# Trypanosoma cruzi TCDM_04753 (Uncharacterized protein)

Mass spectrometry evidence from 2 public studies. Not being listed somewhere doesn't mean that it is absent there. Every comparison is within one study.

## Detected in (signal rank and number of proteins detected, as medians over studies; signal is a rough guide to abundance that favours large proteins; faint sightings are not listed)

- cultured cells	no. 2200 of 3500 (2 studies, 1900 to 2400)

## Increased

- metacyclic trypomastigotes vs epimastigotes, in Trypanosoma cruzi Sylvio X10 metacyclic trypomastigotes purified from culture vs Trypanosoma cruzi Sylvio X10 epimastigotes from axenic culture: 3.5-fold (n=4)
- cell-derived trypomastigotes vs epimastigotes, in Trypanosoma cruzi Sylvio X10 cell culture-derived trypomastigotes from infected H9-C2 cardiomyocyte cultures vs Trypanosoma cruzi Sylvio X10 epimastigotes from axenic culture: 2.3-fold (n=4)